== Bacillus subtilis pcp – Pyrrolidone-carboxylate peptidase ==

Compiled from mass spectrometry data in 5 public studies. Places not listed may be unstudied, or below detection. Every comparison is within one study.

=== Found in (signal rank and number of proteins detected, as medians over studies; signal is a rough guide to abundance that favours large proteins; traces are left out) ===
cultured cells: no. 720 of 1400 (2 studies, 680 to 760)
spores and germinating cells: no. 940 of 1500 (1 study)
pellicle biofilm: no. 1400 of 2500 (1 study)

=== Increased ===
transition phase vs late exponential phase, wild type — Bacillus subtilis 168 cells grown in LB — 2.4-fold (n=4)
20 h vs 8 h of biofilm growth — pellicle biofilm of Bacillus subtilis NCIB 3610 — 3.8-fold (n=3)
32 h vs 8 h of biofilm growth — pellicle biofilm of Bacillus subtilis NCIB 3610 — 5.4-fold (n=3)